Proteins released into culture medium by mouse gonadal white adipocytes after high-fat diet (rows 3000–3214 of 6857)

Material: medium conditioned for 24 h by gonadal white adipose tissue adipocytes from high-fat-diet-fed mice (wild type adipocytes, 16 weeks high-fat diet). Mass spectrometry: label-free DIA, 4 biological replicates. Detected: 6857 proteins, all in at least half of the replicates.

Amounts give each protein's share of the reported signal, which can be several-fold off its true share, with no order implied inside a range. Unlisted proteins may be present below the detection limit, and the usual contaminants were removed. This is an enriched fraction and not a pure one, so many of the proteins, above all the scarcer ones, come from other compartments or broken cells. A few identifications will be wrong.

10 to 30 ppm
gene name	protein name
Aagab	Alpha- and gamma-adaptin-binding protein p34
Aamp	Angio-associated migratory cell protein
Abcf1	ATP-binding cassette sub-family F member 1
Acsl4	Long-chain-fatty-acid--CoA ligase 4
Agpat1	1-acyl-sn-glycerol-3-phosphate acyltransferase alpha
Akr7a2	Aflatoxin B1 aldehyde reductase member 2
Ampd3	AMP deaminase 3
Ank1	Ankyrin-1
Anxa8	Annexin A8
Arfgef1	Brefeldin A-inhibited guanine nucleotide-exchange protein 1
Arhgap30	Rho GTPase-activating protein 30
Arhgap45	Rho GTPase-activating protein 45
Arhgap9	ArhGAP9
Arl1	ADP-ribosylation factor-like protein 1
Arrb2	Beta-arrestin-2
Atg4b	Cysteine protease ATG4B
Babam2	BRISC and BRCA1-A complex member 2
Bak1	Bcl-2 homologous antagonist/killer
Begain	Brain-enriched guanylate kinase-associated protein
Bola2	BolA-like protein 2
Cbl	E3 ubiquitin-protein ligase CBL
Ccdc88b	Coiled-coil domain-containing protein 88B
Ccdc91	Coiled-coil domain-containing protein 91
Cd163	Scavenger receptor cysteine-rich type 1 protein M130
Cd2ap	CD2-associated protein
Cdc42bpb	Serine/threonine-protein kinase MRCK beta
Cdc5l	Cell division cycle 5-like protein
Ceacam1	Cell adhesion molecule CEACAM1
Chchd1	Small ribosomal subunit protein mS37
Chlsn	Cholesin
Cisd3	CDGSH iron-sulfur domain-containing protein 3, mitochondrial
CK137956	cDNA sequence CK137956
Clec10a	C-type lectin domain family 10 member A
Col5a1	Collagen alpha-1(V) chain
Col5a3	Collagen type V alpha 3 chain
Cpsf2	Cleavage and polyadenylation specificity factor subunit 2
Crbn	Protein cereblon
Crtap	Cartilage-associated protein
Ctdsp1	Carboxy-terminal domain RNA polymerase II polypeptide A small phosphatase 1
Ctnnd1	Catenin delta-1
Ctso	Cathepsin O
Cul5	Cullin-5
Cybb	NADPH oxidase 2
Cyria	CYFIP-related Rac1 interactor A
Dcaf8	DDB1- and CUL4-associated factor 8
Dcakd	Dephospho-CoA kinase domain-containing protein
Dclk1	Serine/threonine-protein kinase DCLK1
Ddrgk1	DDRGK domain-containing protein 1
Ddx18	ATP-dependent RNA helicase DDX18
Dhrs3	Short-chain dehydrogenase/reductase 3
Dmxl1	DmX-like protein 1
Dr1	Protein Dr1
Ebp	3-beta-hydroxysteroid-Delta(8),Delta(7)-isomerase
Emc10	ER membrane protein complex subunit 10
Ensa	Alpha-endosulfine
Epn2	Epsin-2
Exosc7	Exosome complex exonuclease RRP42
Fkbp10	Peptidyl-prolyl cis-trans isomerase FKBP10
Flad1	FAD synthase
Fmn1	Formin-1
Fmnl1	Formin-like protein 1
Fmo5	Flavin-containing monooxygenase 5
Fntb	Protein farnesyltransferase subunit beta
Frrs1	Ferric-chelate reductase 1
Fuca1	Tissue alpha-L-fucosidase
Fuom	Fucose mutarotase
Fv4	Retrovirus-related Env polyprotein from Fv-4 locus
Fyco1	FYVE and coiled-coil domain-containing protein 1
Fzd4	Frizzled-4
Gak	Cyclin-G-associated kinase
Galc	Galactocerebrosidase
Galnt7	N-acetylgalactosaminyltransferase 7
Gcdh	Glutaryl-CoA dehydrogenase, mitochondrial
Gid8	Glucose-induced degradation protein 8 homolog
Git1	ARF GTPase-activating protein GIT1
Glyr1	Cytokine-like nuclear factor N-PAC
Gmppa	Mannose-1-phosphate guanylyltransferase regulatory subunit alpha
Gnl3	Guanine nucleotide-binding protein-like 3
Gosr2	Golgi SNAP receptor complex member 2
Guk1	Guanylate kinase
Hacl1	2-hydroxyacyl-CoA lyase 1
Hgsnat	Heparan-alpha-glucosaminide N-acetyltransferase
Hsd11b1	11-beta-hydroxysteroid dehydrogenase 1
Hspa13	Heat shock 70 kDa protein 13
Hspa14	Heat shock 70 kDa protein 14
Hspa2	Heat shock-related 70 kDa protein 2
Hspb8	Heat shock protein beta-8
Htra1	Serine protease HTRA1
Hycc2	Hyccin 2
Ifi47	GTP-binding protein
Igfbp6	Insulin-like growth factor-binding protein 6
Ighd	Immunoglobulin heavy constant delta
Ik	Protein Red
Ikbkg	NF-kappa-B essential modulator
Il3ra	Interleukin-3 receptor subunit alpha
Inhca	Inhibitor of carbonic anhydrase
Ipo4	Importin-4
Iscu	Iron-sulfur cluster assembly enzyme ISCU
Jup	Junction plakoglobin
Kif1c	Kinesin-like protein KIF1C
Lactb	Serine beta-lactamase-like protein LACTB, mitochondrial
Larp1	La-related protein 1
Lep	Leptin
Lilrb4a	Leukocyte immunoglobulin-like receptor subfamily B member 4A
Lmf2	Lipase maturation factor 2
Lonp2	Lon protease homolog 2, peroxisomal
Ly9	T-lymphocyte surface antigen Ly-9
Lyar	Cell growth-regulating nucleolar protein
Map3k20	Mitogen-activated protein kinase kinase kinase 20
Mcl1	Induced myeloid leukemia cell differentiation protein Mcl-1 homolog
Mcu	Calcium uniporter protein, mitochondrial
Mmab	Corrinoid adenosyltransferase MMAB
Mrps5	Small ribosomal subunit protein uS5m
Myh3	Myosin-3
Myo1b	Unconventional myosin-Ib
Myo1g	Unconventional myosin-Ig
Ncf4	Neutrophil cytosol factor 4
Nck1	SH2/SH3 adapter protein Nck1
Nckap1l	Nck-associated protein 1-like
Ndufa3	NADH dehydrogenase [ubiquinone] 1 alpha subcomplex subunit 3
Ndufa6	NADH dehydrogenase [ubiquinone] 1 alpha subcomplex subunit 6
Ndufaf2	NADH dehydrogenase [ubiquinone] 1 alpha subcomplex assembly factor 2
Nrcam	Neuronal cell adhesion molecule
Nrp1	Neuropilin-1
Nt5c3a	Cytosolic 5'-nucleotidase 3A
Nudt12	NAD-capped RNA hydrolase NUDT12
Nup205	Nucleoporin 205
Nxt1	NTF2-related export protein 1
Otof	Otoferlin
P4ha1	Prolyl 4-hydroxylase subunit alpha-1
Pafah1b3	Platelet-activating factor acetylhydrolase IB subunit alpha1
Palmd	Palmdelphin
Pam16	Mitochondrial import inner membrane translocase subunit TIM16
Pcnp	PEST proteolytic signal-containing nuclear protein
Pcp4l1	Purkinje cell protein 4-like protein 1
Pdk2	[Pyruvate dehydrogenase (acetyl-transferring)] kinase isozyme 2, mitochondrial
Pdlim4	PDZ and LIM domain protein 4
Pdpn	Podoplanin
Pgam5	Serine/threonine-protein phosphatase PGAM5, mitochondrial
Phf1	PHD finger protein 1
Phf5a	PHD finger-like domain-containing protein 5A
Pip5k1c	Phosphatidylinositol 4-phosphate 5-kinase type-1 gamma
Plbd1	Phospholipase B-like 1
Plcb4	1-phosphatidylinositol 4,5-bisphosphate phosphodiesterase
Plpp3	Phospholipid phosphatase 3
Ppp1r2	Protein phosphatase inhibitor 2
Ppp5c	Serine/threonine-protein phosphatase 5
Ptbp2	Polypyrimidine tract-binding protein 2
Ptcd3	Small ribosomal subunit protein mS39
Ptpre	Receptor-type tyrosine-protein phosphatase epsilon
Ptprm	Receptor-type tyrosine-protein phosphatase mu
Q8VE95	UPF0598 protein C8orf82 homolog
Rabac1	Prenylated Rab acceptor protein 1
Rabl6	Rab-like protein 6
Ranbp9	Ran-binding protein 9
Rbms1	RNA-binding motif, single-stranded-interacting protein 1
Rftn1	Raftlin
Ric8a	Chaperone Ric-8A
Rint1	RAD50-interacting protein 1
Rmdn2	Regulator of microtubule dynamics protein 2
Rock1	Rho-associated protein kinase 1
Rpl37a	Large ribosomal subunit protein eL43
S100a9	Protein S100-A9
Sarnp	SAP domain-containing ribonucleoprotein
Sec11c	Signal peptidase complex catalytic subunit SEC11C
Sec14l1	SEC14-like protein 1
Serhl	Serine hydrolase-like protein
Slc44a2	Choline transporter-like protein 2
Slc5a7	High affinity choline transporter 1
Smarcd2	SWI/SNF-related matrix-associated actin-dependent regulator of chromatin subfamily D member 2
Snf8	Vacuolar-sorting protein SNF8
Snx17	Sorting nexin-17
Snx18	Sorting nexin-18
Soat1	Sterol O-acyltransferase 1
Spcs3	Signal peptidase complex subunit 3
Spg21	Maspardin
Spta1	Spectrin alpha chain, erythrocytic 1
Srgap2	SLIT-ROBO Rho GTPase-activating protein 2
Srpx2	Sushi repeat-containing protein SRPX2
Stab1	Stabilin-1
Stk10	Serine/threonine-protein kinase 10
Strip1	Striatin-interacting protein 1
Stxbp2	Syntaxin-binding protein 2
Sult1a1	Sulfotransferase 1A1
Synj1	Synaptojanin-1
Syp	Synaptophysin
Tapbpl	Tapasin-related protein
Tax1bp3	Tax1-binding protein 3
Tbc1d22a	TBC1 domain family member 22A
Tbc1d23	TBC1 domain family member 23
Tgoln1	Trans-Golgi network integral membrane protein 1
Timm8b	Mitochondrial import inner membrane translocase subunit Tim8 B
Tjp2	Tight junction protein 2
Tlcd1	TLC domain-containing protein 1
Tmem126a	Transmembrane protein 126A
Tmem19	Transmembrane protein 19
Tnpo2	Transportin-2
Tor1b	Torsin-1B
Tpk1	Thiamine pyrophosphokinase 1
Trappc12	Trafficking protein particle complex subunit 12
Triobp	TRIO and F-actin-binding protein
Tst	Thiosulfate sulfurtransferase
Ttc7b	Tetratricopeptide repeat protein 7B
Tubal3	Tubulin alpha chain-like 3
Txlna	Alpha-taxilin
Ubqln4	Ubiquilin-4
Ubxn2b	UBX domain-containing protein 2B
Urod	Uroporphyrinogen decarboxylase
Usp15	Ubiquitin carboxyl-terminal hydrolase 15
Usp4	Ubiquitin carboxyl-terminal hydrolase 4
Vps13a	Intermembrane lipid transfer protein VPS13A
Vps33a	Vacuolar protein sorting-associated protein 33A
Vsir	V-type immunoglobulin domain-containing suppressor of T-cell activation
Wdr26	WD repeat-containing protein 26
Zc3h18	Zinc finger CCCH domain-containing protein 18